TG 16:1_14:0_20:4

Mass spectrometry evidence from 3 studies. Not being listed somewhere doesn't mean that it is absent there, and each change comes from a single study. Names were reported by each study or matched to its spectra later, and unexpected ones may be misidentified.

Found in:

- A375 cells (Homo sapiens); 1 study
- adipocyte spheroids (Homo sapiens); 1 study
- bone marrow-derived macrophages (Mus musculus); 1 study

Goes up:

- LPS plus IFNγ vs untreated [bone marrow-derived macrophages from mice]: 46x (n=4)

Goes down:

- hippuric acid pre-treatment vs none, both stimulated with LPS plus IFNγ [bone marrow-derived macrophages from mice]: 1.6x (n=4)